**TUBA4A – Tubulin alpha-4A chain in Equus caballus**

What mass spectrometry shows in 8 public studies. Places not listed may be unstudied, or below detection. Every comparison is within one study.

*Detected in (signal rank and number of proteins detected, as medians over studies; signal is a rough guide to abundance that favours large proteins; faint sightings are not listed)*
- right atrium; #66 of 3900 (2 studies, 65 to 68)
- myofibroblasts; #68 of 3200 (1 study)
- left atrium; #80 of 3100 (3 studies, 64 to 460)
- right ventricle; #99 of 4600 (1 study)
- left ventricle; #110 of 3600 (2 studies, 95 to 120)
- endometrium; #130 of 2000 (1 study)
- common digital extensor tendon; #340 of 3800 (1 study)
- articular cartilage; #350 of 3000 (1 study)
- superficial digital flexor tendon; #450 of 4600 (1 study)
- deep digital flexor tendon; #430 of 3900 (1 study)
- synovial fluid; #260 of 670 (1 study)

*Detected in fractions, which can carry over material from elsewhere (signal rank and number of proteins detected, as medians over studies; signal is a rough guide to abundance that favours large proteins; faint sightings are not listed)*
- endometrial mesenchymal stem cells, culture medium; #62 of 230 (1 study)